**oac-20 O-ACyltransferase homolog in Caenorhabditis elegans [O45470]**

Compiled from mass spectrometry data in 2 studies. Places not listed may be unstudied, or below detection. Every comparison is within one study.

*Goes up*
whole L1 larvae of Caenorhabditis elegans (wild type N2) | UV-B (60 mJ/cm2, 6 h) vs mock treatment | 18x (n=5)
whole L1 larvae of Caenorhabditis elegans lin-52(n771) mutants | UV-B (60 mJ/cm2, 6 h) vs mock treatment | 12x (n=5)

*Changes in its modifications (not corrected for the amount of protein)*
K692 ubiquitination (diGly remnant on lysine) (O45470): whole day-5 adult Caenorhabditis elegans worms | rpn-6 RNAi vs empty-vector RNAi | 1.5x higher (n=3)